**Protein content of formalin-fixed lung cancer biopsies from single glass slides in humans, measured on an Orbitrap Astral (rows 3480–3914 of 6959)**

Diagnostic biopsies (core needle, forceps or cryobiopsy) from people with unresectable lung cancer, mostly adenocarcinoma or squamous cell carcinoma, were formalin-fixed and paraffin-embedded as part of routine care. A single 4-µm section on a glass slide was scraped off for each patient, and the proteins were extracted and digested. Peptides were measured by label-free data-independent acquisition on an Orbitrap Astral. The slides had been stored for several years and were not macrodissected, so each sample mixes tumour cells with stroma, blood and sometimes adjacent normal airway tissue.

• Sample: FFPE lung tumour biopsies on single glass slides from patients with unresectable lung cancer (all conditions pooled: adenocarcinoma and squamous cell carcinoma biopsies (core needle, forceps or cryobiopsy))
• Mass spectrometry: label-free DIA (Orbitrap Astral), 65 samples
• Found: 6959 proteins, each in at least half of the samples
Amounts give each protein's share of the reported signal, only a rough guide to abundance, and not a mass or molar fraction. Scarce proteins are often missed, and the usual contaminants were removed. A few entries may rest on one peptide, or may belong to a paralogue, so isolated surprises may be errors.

Gene name,Name,Amount (ppm),Seen in
GAPVD1,GTPase-activating protein and VPS9 domain-containing protein 1,31,65/65
STXBP3,Syntaxin-binding protein 3,31,64/65
RABAC1,Prenylated Rab acceptor protein 1,31,61/65
DPYD,Dihydropyrimidine dehydrogenase [NADP(+)],31,62/65
WNT5A,Protein Wnt-5a,31,39/65
ASAP1,"Arf-GAP with SH3 domain, ANK repeat and PH domain-containing protein 1",31,62/65
HNRNPLL,Heterogeneous nuclear ribonucleoprotein L-like,31,63/65
NCF1,Neutrophil cytosol factor 1,31,64/65
CLEC11A,C-type lectin domain family 11 member A,31,59/65
MRGBP,MRG/MORF4L-binding protein,31,62/65
PTPRE,Receptor-type tyrosine-protein phosphatase epsilon,31,62/65
INTS3,Integrator complex subunit 3,31,62/65
DDA1,DET1- and DDB1-associated protein 1,31,54/65
WDR82,WD repeat-containing protein 82,31,62/65
CRP,C-reactive protein,31,52/65
SKAP2,Src kinase-associated phosphoprotein 2,31,63/65
SAP30L,Histone deacetylase complex subunit SAP30L,31,58/65
PLPP2,Phospholipid phosphatase 2,31,43/65
EMC6,ER membrane protein complex subunit 6,31,59/65
NUDCD3,NudC domain-containing protein 3,31,64/65
OSTM1,Osteopetrosis-associated transmembrane protein 1,31,57/65
FMC1,Protein FMC1 homolog,31,60/65
EGFL7,Epidermal growth factor-like protein 7,31,52/65
DGUOK,"Deoxyguanosine kinase, mitochondrial",31,64/65
PWP2,Periodic tryptophan protein 2 homolog,31,62/65
GBF1,Golgi-specific brefeldin A-resistance guanine nucleotide exchange factor 1,31,64/65
NAA15,"N-alpha-acetyltransferase 15, NatA auxiliary subunit",31,63/65
DNMT1,DNA (cytosine-5)-methyltransferase 1,31,63/65
NARS2,Asparaginyl-tRNA synthetase,31,62/65
EFEMP2,EGF-containing fibulin-like extracellular matrix protein 2,31,61/65
HMG20A,High mobility group protein 20A,31,61/65
FCHO2,F-BAR domain only protein 2,31,63/65
TMEM209,Transmembrane protein 209,31,61/65
PSMG1,Proteasome assembly chaperone 1,31,65/65
NHLRC2,NHL repeat-containing protein 2,31,63/65
NRAS,GTPase NRas,31,62/65
KLK10,Kallikrein-10,31,62/65
CSTF2T,Cleavage stimulation factor subunit 2 tau variant,31,62/65
MRPL17,Large ribosomal subunit protein bL17m,31,61/65
GGA1,ADP-ribosylation factor-binding protein GGA1,31,62/65
CNOT2,CCR4-NOT transcription complex subunit 2,31,64/65
HAPLN3,Hyaluronan and proteoglycan link protein 3,31,61/65
EEFSEC,Selenocysteine-specific elongation factor,31,64/65
STXBP1,Syntaxin-binding protein 1,31,64/65
TXN2,"Thioredoxin, mitochondrial",31,55/65
EXOSC6,Exosome complex component MTR3,31,63/65
GYPA,Glycophorin-A,31,52/65
TSSC4,U5 small nuclear ribonucleoprotein TSSC4,31,58/65
VPS50,Syndetin,31,63/65
FYB1,FYN-binding protein 1,31,62/65
CPSF1,Cleavage and polyadenylation specificity factor subunit 1,31,63/65
ZNF462,Zinc finger protein 462,31,35/65
WASHC4,WASH complex subunit 4,31,63/65
MMS19,MMS19 nucleotide excision repair protein homolog,31,64/65
EVPL,Envoplakin,31,61/65
ESRP2,Epithelial splicing regulatory protein 2,31,58/65
SLC9A6,Sodium/hydrogen exchanger 6,31,62/65
IGF2R,Cation-independent mannose-6-phosphate receptor,31,65/65
KYNU,Kynureninase,31,61/65
CGN,Cingulin,31,60/65
ITPR2,"Inositol 1,4,5-trisphosphate-gated calcium channel ITPR2",31,63/65
NECAP2,Adaptin ear-binding coat-associated protein 2,31,64/65
TMA16,Translation machinery-associated protein 16,31,63/65
C7,Complement component C7,31,63/65
WDR26,WD repeat-containing protein 26,31,64/65
ACSS1,"Acetyl-coenzyme A synthetase 2-like, mitochondrial",31,64/65
GPC3,Glypican-3,31,55/65
USE1,Vesicle transport protein USE1,31,65/65
CELF1,CUGBP Elav-like family member 1,30,60/65
TOP2A,DNA topoisomerase 2-alpha,30,55/65
PLRG1,Pleiotropic regulator 1,30,63/65
IGFBP3,Insulin-like growth factor-binding protein 3,30,55/65
FDFT1,Squalene synthase,30,58/65
GEMIN5,Gem-associated protein 5,30,63/65
NDUFAB1,"Acyl carrier protein, mitochondrial",30,61/65
GPAA1,GPI-anchor transamidase component GPAA1,30,62/65
TLR2,Toll-like receptor 2,30,59/65
PARVG,Gamma-parvin,30,60/65
RAPH1,Ras-associated and pleckstrin homology domains-containing protein 1,30,59/65
ACSF2,"Medium-chain acyl-CoA ligase ACSF2, mitochondrial",30,63/65
UTP14A,U3 small nucleolar RNA-associated protein 14 homolog A,30,62/65
OLFM4,Olfactomedin-4,30,57/65
ZG16B,Pancreatic adenocarcinoma up-regulated factor,30,56/65
ADAM17,Disintegrin and metalloproteinase domain-containing protein 17,30,61/65
APP,Amyloid-beta precursor protein,30,63/65
IGHV3OR16-12,immunoglobulin heavy variable 3/OR16-12 (non-functional),30,58/65
EXOSC2,Exosome complex component RRP4,30,63/65
TOR3A,Torsin-3A,30,61/65
GZMK,Granzyme K,30,51/65
COG4,Conserved oligomeric Golgi complex subunit 4,30,63/65
PTPRA,Receptor-type tyrosine-protein phosphatase alpha,30,64/65
CCDC43,Coiled-coil domain-containing protein 43,30,62/65
PIK3CG,"Phosphatidylinositol 4,5-bisphosphate 3-kinase catalytic subunit gamma isoform",30,45/65
TBRG4,FAST kinase domain-containing protein 4,30,61/65
RASAL3,RAS protein activator like-3,30,62/65
EML3,Echinoderm microtubule-associated protein-like 3,30,65/65
CAMSAP2,Calmodulin-regulated spectrin-associated protein 2,30,55/65
EXD2,Exonuclease 3'-5' domain-containing protein 2,30,63/65
AKAP13,A-kinase anchor protein 13,30,63/65
GRWD1,Glutamate-rich WD repeat-containing protein 1,30,62/65
ACTR1B,Beta-centractin,30,65/65
C1D,Nuclear nucleic acid-binding protein C1D,30,43/65
PIP4K2A,Phosphatidylinositol 5-phosphate 4-kinase type-2 alpha,30,65/65
PTPRF,Receptor-type tyrosine-protein phosphatase F,30,64/65
PAK1,Serine/threonine-protein kinase PAK 1,30,64/65
CD3E,T-cell surface glycoprotein CD3 epsilon chain,30,54/65
PFAS,Phosphoribosylformylglycinamidine synthase,30,62/65
BECN1,Beclin-1,30,61/65
FAM174A,Membrane protein FAM174A,30,50/65
RFT1,Man(5)GlcNAc(2)-PP-dolichol translocation protein RFT1,30,53/65
ABCF3,ATP-binding cassette sub-family F member 3,30,64/65
ATP2C1,Calcium-transporting ATPase type 2C member 1,30,63/65
CMTM4,CKLF-like MARVEL transmembrane domain-containing protein 4,30,40/65
EMC8,ER membrane protein complex subunit 8,30,62/65
ZMAT2,Zinc finger matrin-type protein 2,30,57/65
SSH3,Protein phosphatase Slingshot homolog 3,30,62/65
MAP3K5,Mitogen-activated protein kinase kinase kinase 5,30,65/65
HEATR1,HEAT repeat-containing protein 1,30,61/65
PYCR3,Pyrroline-5-carboxylate reductase 3,30,61/65
GDAP1,Ganglioside-induced differentiation-associated protein 1,30,59/65
ERLIN1,Erlin-1,30,63/65
NT5C2,Cytosolic purine 5'-nucleotidase,30,62/65
PLBD2,Putative phospholipase B-like 2,30,63/65
TIMM21,Mitochondrial import inner membrane translocase subunit Tim21,30,62/65
LIMCH1,LIM and calponin homology domains-containing protein 1,30,57/65
GHDC,GH3 domain-containing protein,30,62/65
MRPL9,Large ribosomal subunit protein bL9m,30,62/65
CD68,Macrosialin,30,48/65
MRPL14,Large ribosomal subunit protein uL14m,30,58/65
NECTIN2,Nectin-2,30,65/65
NUDT4,Diphosphoinositol polyphosphate phosphohydrolase 2,30,62/65
RAB9A,Ras-related protein Rab-9A,30,61/65
PTCD3,Small ribosomal subunit protein mS39,30,63/65
NPM3,Nucleoplasmin-3,29,64/65
TRIP4,Activating signal cointegrator 1,29,61/65
DOK3,Docking protein 3,29,63/65
CTPS2,CTP synthase 2,29,64/65
XRCC1,DNA repair protein XRCC1,29,61/65
WNT9A,Protein Wnt-9a,29,37/65
SLU7,Pre-mRNA-splicing factor SLU7,29,61/65
PSME3IP1,PSME3-interacting protein,29,53/65
CLIP1,CAP-Gly domain-containing linker protein 1,29,63/65
COA6,Cytochrome c oxidase assembly factor 6 homolog,29,58/65
MAN2A1,Alpha-mannosidase 2,29,62/65
HARS2,"Histidine--tRNA ligase, mitochondrial",29,63/65
MRPL44,Large ribosomal subunit protein mL44,29,63/65
BUD31,Protein BUD31 homolog,29,60/65
MPZL1,Myelin protein zero-like protein 1,29,60/65
IVL,Involucrin,29,60/65
ARHGAP9,Rho GTPase-activating protein 9,29,58/65
ODR4,Protein odr-4 homolog,29,61/65
STX8,Syntaxin-8,29,64/65
NRM,Nurim,29,64/65
FGR,Tyrosine-protein kinase Fgr,29,60/65
HAX1,HCLS1-associated protein X-1,29,57/65
SFI1,Protein SFI1 homolog,29,49/65
SERPINB7,Serpin B7,29,60/65
TMX2,Thioredoxin-related transmembrane protein 2,29,61/65
GOLGA5,Golgin subfamily A member 5,29,64/65
OTULIN,Ubiquitin thioesterase otulin,29,63/65
AP1S2,AP-1 complex subunit sigma-2,29,65/65
PHF8,Histone lysine demethylase PHF8,29,52/65
SPON1,Spondin-1,29,47/65
MRC2,C-type mannose receptor 2,29,64/65
YTHDF3,YTH domain-containing family protein 3,29,61/65
MED24,Mediator of RNA polymerase II transcription subunit 24,29,60/65
SSU72,RNA polymerase II subunit A C-terminal domain phosphatase SSU72,29,58/65
SLC27A3,Long-chain fatty acid transport protein 3,29,62/65
RAB22A,Ras-related protein Rab-22A,29,59/65
YIPF4,Protein YIPF4,29,62/65
RAB33B,Ras-related protein Rab-33B,29,63/65
DIDO1,Death-inducer obliterator 1,29,62/65
FRMD8,FERM domain-containing protein 8,29,62/65
XPO5,Exportin-5,29,60/65
ARIH1,E3 ubiquitin-protein ligase ARIH1,29,61/65
MAL2,Protein MAL2,29,60/65
NOSIP,Nitric oxide synthase-interacting protein,29,62/65
GOLGB1,Golgin subfamily B member 1,29,62/65
NIF3L1,NIF3-like protein 1,29,64/65
TMTC3,Protein O-mannosyl-transferase TMTC3,29,61/65
ANO6,Anoctamin-6,29,64/65
CPSF3,Cleavage and polyadenylation specificity factor subunit 3,29,62/65
AGTRAP,Type-1 angiotensin II receptor-associated protein,29,61/65
TOR4A,Torsin-4A,29,59/65
GOLGA2,Golgin subfamily A member 2,29,62/65
MRPL3,Large ribosomal subunit protein uL3m,29,61/65
COMMD10,COMM domain-containing protein 10,29,63/65
WDR70,WD repeat-containing protein 70,29,61/65
TRNT1,"CCA tRNA nucleotidyltransferase 1, mitochondrial",29,63/65
ACE,Angiotensin-converting enzyme,29,59/65
RABGGTA,Geranylgeranyl transferase type-2 subunit alpha,29,65/65
MOV10,Helicase MOV-10,29,64/65
LSM5,U6 snRNA-associated Sm-like protein LSm5,29,63/65
NIP7,60S ribosome subunit biogenesis protein NIP7 homolog,29,56/65
RPL7L1,Ribosomal protein uL30-like,29,60/65
CHCHD1,Small ribosomal subunit protein mS37,29,61/65
ADO,2-aminoethanethiol dioxygenase,29,59/65
NUDT16L1,Tudor-interacting repair regulator protein,29,57/65
APPL2,DCC-interacting protein 13-beta,29,65/65
BRD4,Bromodomain-containing protein 4,29,63/65
WFS1,Wolframin,29,62/65
RAB3GAP1,Rab3 GTPase-activating protein catalytic subunit,29,65/65
RBM42,RNA-binding protein 42,29,63/65
CDIPT,CDP-diacylglycerol--inositol 3-phosphatidyltransferase,29,63/65
ASCC3,Activating signal cointegrator 1 complex subunit 3,29,63/65
NDUFB7,NADH dehydrogenase [ubiquinone] 1 beta subcomplex subunit 7,29,63/65
SP3,Transcription factor Sp3,29,56/65
SOD3,Extracellular superoxide dismutase [Cu-Zn],29,62/65
PSME4,Proteasome activator complex subunit 4,29,58/65
AASS,"Alpha-aminoadipic semialdehyde synthase, mitochondrial",29,58/65
CXCL14,C-X-C motif chemokine 14,29,42/65
SIRT2,NAD-dependent protein deacetylase sirtuin-2,29,63/65
FAM114A1,Protein NOXP20,29,61/65
MRPS10,Small ribosomal subunit protein uS10m,29,61/65
VPS26B,Vacuolar protein sorting-associated protein 26B,29,64/65
ALG2,"Alpha-1,3/1,6-mannosyltransferase ALG2",29,63/65
PAIP2,Polyadenylate-binding protein-interacting protein 2,29,56/65
ALDH5A1,"Succinate-semialdehyde dehydrogenase, mitochondrial",29,62/65
DNAAF5,Dynein axonemal assembly factor 5,29,62/65
COASY,Bifunctional coenzyme A synthase,29,65/65
TTC4,Tetratricopeptide repeat protein 4,29,55/65
SMIM1,Small integral membrane protein 1,29,52/65
PELP1,"Proline-, glutamic acid- and leucine-rich protein 1",29,62/65
HNMT,Histamine N-methyltransferase,29,58/65
CXADR,Coxsackievirus and adenovirus receptor,29,59/65
TBC1D10B,TBC1 domain family member 10B,29,63/65
RAI14,Ankycorbin,29,63/65
C17orf75,Protein Njmu-R1,28,58/65
NEK7,Serine/threonine-protein kinase Nek7,28,62/65
VAMP5,Vesicle-associated membrane protein 5,28,60/65
NFYC,Nuclear transcription factor Y subunit gamma,28,62/65
PUM3,Pumilio homolog 3,28,63/65
HERC4,Probable E3 ubiquitin-protein ligase HERC4,28,64/65
IRF2BPL,Probable E3 ubiquitin-protein ligase IRF2BPL,28,65/65
LSM12,Protein LSM12,28,58/65
CTNNBL1,Beta-catenin-like protein 1,28,62/65
CNRIP1,CB1 cannabinoid receptor-interacting protein 1,28,65/65
SCYL2,SCY1-like protein 2,28,62/65
HSPA12B,Heat shock 70 kDa protein 12B,28,56/65
SEC22A,Vesicle-trafficking protein SEC22a,28,55/65
PPP6R3,Serine/threonine-protein phosphatase 6 regulatory subunit 3,28,60/65
MDC1,Mediator of DNA damage checkpoint protein 1,28,61/65
EHBP1L1,EH domain-binding protein 1-like protein 1,28,63/65
AGO3,Protein argonaute-3,28,61/65
SCAF11,Protein SCAF11,28,56/65
RPS29,Small ribosomal subunit protein uS14,28,63/65
DNPH1,5-hydroxymethyl-dUMP N-hydrolase,28,61/65
THEMIS,Protein THEMIS,28,45/65
FIBP,Acidic fibroblast growth factor intracellular-binding protein,28,64/65
CLMN,Calmin,28,63/65
GCC2,GRIP and coiled-coil domain-containing protein 2,28,65/65
TOMM22,Mitochondrial import receptor subunit TOM22 homolog,28,63/65
NOL10,Nucleolar protein 10,28,55/65
AUP1,Lipid droplet-regulating VLDL assembly factor AUP1,28,62/65
BAX,Apoptosis regulator BAX,28,63/65
SLC22A18,solute carrier family 22 member 18,28,60/65
SH3D19,SH3 domain-containing protein 19,28,60/65
DERL1,Derlin-1,28,62/65
CEBPD,CCAAT/enhancer-binding protein delta,28,54/65
CIP2A,Protein CIP2A,28,57/65
CFHR5,Complement factor H-related protein 5,28,56/65
ABCB7,"Iron-sulfur clusters transporter ABCB7, mitochondrial",28,62/65
PCYT2,Ethanolamine-phosphate cytidylyltransferase,28,63/65
SLC30A1,Proton-coupled zinc antiporter SLC30A1,28,63/65
CDC42BPB,Serine/threonine-protein kinase MRCK beta,28,63/65
AURKAIP1,Small ribosomal subunit protein mS38,28,43/65
PRKG1,cGMP-dependent protein kinase 1,28,64/65
MFGE8,Lactadherin,28,63/65
PNPO,Pyridoxine-5'-phosphate oxidase,28,61/65
SUSD2,Sushi domain-containing protein 2,28,54/65
BNIP3L,BCL2/adenovirus E1B 19 kDa protein-interacting protein 3-like,28,46/65
DCDC1,Doublecortin domain-containing protein 1,28,50/65
AAMDC,Mth938 domain-containing protein,28,63/65
PBRM1,Protein polybromo-1,28,64/65
B3GAT3,Galactosylgalactosylxylosylprotein 3-beta-glucuronosyltransferase 3,28,63/65
PHLDB1,Pleckstrin homology-like domain family B member 1,28,63/65
RBCK1,RanBP-type and C3HC4-type zinc finger-containing protein 1,28,64/65
BAZ1A,Bromodomain adjacent to zinc finger domain protein 1A,28,61/65
TRAPPC12,Trafficking protein particle complex subunit 12,28,62/65
TRIP13,Pachytene checkpoint protein 2 homolog,28,53/65
DNM1,Dynamin-1,28,64/65
IMP4,U3 small nucleolar ribonucleoprotein protein IMP4,28,62/65
MPRIP,Myosin phosphatase Rho-interacting protein,28,63/65
IGF1,Insulin-like growth factor 1,28,40/65
LLPH,Protein LLP homolog,28,62/65
KPNA1,Importin subunit alpha-5,28,63/65
IL36G,Interleukin-36 gamma,28,61/65
RB1CC1,RB1-inducible coiled-coil protein 1,28,63/65
RUFY1,RUN and FYVE domain-containing protein 1,28,64/65
NFIC,Nuclear factor 1 C-type,28,64/65
ECHDC3,"Enoyl-CoA hydratase domain-containing protein 3, mitochondrial",28,53/65
GIT1,ARF GTPase-activating protein GIT1,28,62/65
RBM33,RNA-binding protein 33,28,62/65
DIP2B,Disco-interacting protein 2 homolog B,28,62/65
CEBPE,CCAAT/enhancer-binding protein epsilon,28,53/65
LARS2,"Leucine--tRNA ligase, mitochondrial",28,63/65
TBK1,Serine/threonine-protein kinase TBK1,28,63/65
MFN2,Mitofusin-2,28,62/65
DCAF13,DDB1- and CUL4-associated factor 13,28,56/65
NOL4L,Nucleolar protein 4-like,28,48/65
TUFT1,Tuftelin,28,62/65
PLIN2,Perilipin-2,28,53/65
HYDIN,Hydrocephalus-inducing protein homolog,28,54/65
DOCK1,Dedicator of cytokinesis protein 1,28,62/65
IGLV3-19,Immunoglobulin lambda variable 3-19,27,56/65
DNAJC2,DnaJ homolog subfamily C member 2,27,60/65
NT5DC2,5'-nucleotidase domain-containing protein 2,27,62/65
IL1RN,Interleukin-1 receptor antagonist protein,27,53/65
RING1,E3 ubiquitin-protein ligase RING1,27,59/65
TRMT61A,tRNA (adenine(58)-N(1))-methyltransferase catalytic subunit TRMT61A,27,59/65
PARP10,Protein mono-ADP-ribosyltransferase PARP10,27,62/65
NUP210,Nuclear pore membrane glycoprotein 210,27,63/65
TBL3,Transducin beta-like protein 3,27,62/65
STK38,Serine/threonine-protein kinase 38,27,64/65
BAIAP2L1,BAR/IMD domain-containing adapter protein 2-like 1,27,59/65
GOLGA3,Golgin subfamily A member 3,27,62/65
GSK3A,Glycogen synthase kinase-3 alpha,27,60/65
CRYZL1,Quinone oxidoreductase-like protein 1,27,63/65
INTS2,Integrator complex subunit 2,27,60/65
CD276,CD276 antigen,27,62/65
NEMP1,Nuclear envelope integral membrane protein 1,27,55/65
TAF10,Transcription initiation factor TFIID subunit 10,27,57/65
TP53RK,EKC/KEOPS complex subunit TP53RK,27,62/65
TSR1,Pre-rRNA-processing protein TSR1 homolog,27,61/65
DENND3,DENN domain-containing protein 3,27,61/65
BCS1L,Mitochondrial chaperone BCS1,27,59/65
NELFE,Negative elongation factor E,27,61/65
GIT2,ARF GTPase-activating protein GIT2,27,63/65
ARMT1,Damage-control phosphatase ARMT1,27,60/65
PPOX,Protoporphyrinogen oxidase,27,65/65
PPHLN1,Periphilin-1,27,61/65
HTT,Huntingtin,27,61/65
INPP5D,"Phosphatidylinositol 3,4,5-trisphosphate 5-phosphatase 1",27,63/65
XXYLT1,Xyloside xylosyltransferase 1,27,57/65
GRK2,Beta-adrenergic receptor kinase 1,27,62/65
TAOK3,Serine/threonine-protein kinase TAO3,27,63/65
NOL11,Nucleolar protein 11,27,59/65
RNF214,RING finger protein 214,27,62/65
UBAC2,Ubiquitin-associated domain-containing protein 2,27,61/65
LSM14B,Protein LSM14 homolog B,27,63/65
RWDD1,RWD domain-containing protein 1,27,64/65
ZNF326,DBIRD complex subunit ZNF326,27,63/65
OSTC,Oligosaccharyltransferase complex subunit OSTC,27,58/65
LIMD2,LIM domain-containing protein 2,27,56/65
RPP25,Ribonuclease P protein subunit p25,27,49/65
SPINT2,Kunitz-type protease inhibitor 2,27,57/65
TRAPPC5,Trafficking protein particle complex subunit 5,27,64/65
BCL9L,B-cell CLL/lymphoma 9-like protein,27,58/65
ARL2,ADP-ribosylation factor-like protein 2,27,62/65
ACBD5,Acyl-CoA-binding domain-containing protein 5,27,63/65
CLIC3,Chloride intracellular channel protein 3,27,58/65
DNAJC5,DnaJ homolog subfamily C member 5,27,57/65
PRKCB,Protein kinase C beta type,27,63/65
ZNF22,Zinc finger protein 22,27,54/65
CROCC2,Ciliary rootlet coiled-coil protein 2,27,54/65
POLR1C,DNA-directed RNA polymerases I and III subunit RPAC1,27,64/65
GAL3ST4,Galactose-3-O-sulfotransferase 4,27,48/65
OTULINL,Inactive ubiquitin thioesterase OTULINL,27,61/65
RBM7,RNA-binding protein 7,27,55/65
NBAS,NBAS subunit of NRZ tethering complex,27,62/65
METTL26,Methyltransferase-like 26,27,64/65
IDUA,Alpha-L-iduronidase,27,63/65
MATN2,Matrilin-2,27,57/65
GGA2,ADP-ribosylation factor-binding protein GGA2,27,63/65
OGT,UDP-N-acetylglucosamine--peptide N-acetylglucosaminyltransferase 110 kDa subunit,27,63/65
MEPCE,7SK snRNA methylphosphate capping enzyme,27,62/65
TMBIM6,Bax inhibitor 1,27,59/65
DMKN,Dermokine,27,60/65
EFR3A,Protein EFR3 homolog A,27,62/65
DFFA,DNA fragmentation factor subunit alpha,27,62/65
OCRL,Inositol polyphosphate 5-phosphatase OCRL,27,63/65
ABCC1,Multidrug resistance-associated protein 1,27,64/65
FNDC3A,Fibronectin type-III domain-containing protein 3A,27,63/65
MFSD5,Molybdate-anion transporter,27,51/65
IDI1,Isopentenyl-diphosphate Delta-isomerase 1,27,59/65
MRI1,Methylthioribose-1-phosphate isomerase,27,60/65
EXOC1,Exocyst complex component 1,27,63/65
STAB1,Stabilin-1,27,63/65
CEACAM1,Cell adhesion molecule CEACAM1,27,64/65
STX11,Syntaxin-11,27,63/65
MICALL2,MICAL-like protein 2,27,61/65
DDX60,Probable ATP-dependent RNA helicase DDX60,27,62/65
MMP1,Interstitial collagenase,27,54/65
WASHC2C,WASH complex subunit 2C,27,43/65
GTF2B,Transcription initiation factor IIB,27,63/65
KYAT3,Kynurenine--oxoglutarate transaminase 3,27,58/65
MISP,Mitotic interactor and substrate of PLK1,27,52/65
TRMT2A,tRNA (uracil-5-)-methyltransferase homolog A,27,60/65
METTL3,N(6)-adenosine-methyltransferase catalytic subunit METTL3,27,61/65
OXSM,"3-oxoacyl-[acyl-carrier-protein] synthase, mitochondrial",26,56/65
ARMCX3,Armadillo repeat-containing X-linked protein 3,26,63/65
TMEM63A,Mechanosensitive cation channel TMEM63A,26,61/65
LPIN1,Phosphatidate phosphatase LPIN1,26,46/65
POFUT2,GDP-fucose protein O-fucosyltransferase 2,26,60/65
ITGAX,Integrin alpha-X,26,61/65
MNAT1,CDK-activating kinase assembly factor MAT1,26,61/65
TRIM4,E3 ubiquitin-protein ligase TRIM4,26,62/65
THOC7,THO complex subunit 7,26,62/65
GIGYF2,GRB10-interacting GYF protein 2,26,62/65
COG3,Conserved oligomeric Golgi complex subunit 3,26,63/65
NRP2,Neuropilin-2,26,59/65
CC2D1B,Coiled-coil and C2 domain-containing protein 1B,26,64/65
ITM2B,Integral membrane protein 2B,26,55/65
C1orf198,Uncharacterized protein C1orf198,26,61/65
C2orf49,Ashwin,26,58/65
EDC3,Enhancer of mRNA-decapping protein 3,26,61/65
MARK2,Serine/threonine-protein kinase MARK2,26,64/65
ARAF,Serine/threonine-protein kinase A-Raf,26,59/65
AHCTF1,Protein ELYS,26,61/65
DDB2,DNA damage-binding protein 2,26,58/65
CHAMP1,Chromosome alignment-maintaining phosphoprotein 1,26,63/65
SLMAP,Sarcolemmal membrane-associated protein,26,63/65
PPWD1,Peptidylprolyl isomerase domain and WD repeat-containing protein 1,26,62/65
FBP2,"Fructose-1,6-bisphosphatase isozyme 2",26,49/65
SGTA,Small glutamine-rich tetratricopeptide repeat-containing protein alpha,26,57/65
HAT1,Histone acetyltransferase type B catalytic subunit,26,63/65
ECE1,Endothelin-converting enzyme 1,26,61/65
TBCK,TBC domain-containing protein kinase-like protein,26,62/65
BCR,Breakpoint cluster region protein,26,60/65
TRPM4,Transient receptor potential cation channel subfamily M member 4,26,57/65
CCNYL1,Cyclin-Y-like protein 1,26,56/65
SMC4,Structural maintenance of chromosomes protein 4,26,60/65
COG7,Conserved oligomeric Golgi complex subunit 7,26,62/65
LARP4,La-related protein 4,26,63/65
REL,Proto-oncogene c-Rel,26,63/65
FERMT1,Fermitin family homolog 1,26,54/65
FES,Tyrosine-protein kinase Fes/Fps,26,59/65
SMARCA2,SWI/SNF-related matrix-associated actin-dependent regulator of chromatin subfamily A member 2,26,63/65
MAPK1IP1L,MAPK-interacting and spindle-stabilizing protein-like,26,58/65
EXOC6B,Exocyst complex component 6B,26,61/65
MYO5A,Unconventional myosin-Va,26,64/65
RHBDF2,Inactive rhomboid protein 2,26,62/65
FAS,Tumor necrosis factor receptor superfamily member 6,26,61/65
TBXAS1,Thromboxane-A synthase,26,64/65
SLC1A4,Neutral amino acid transporter A,26,63/65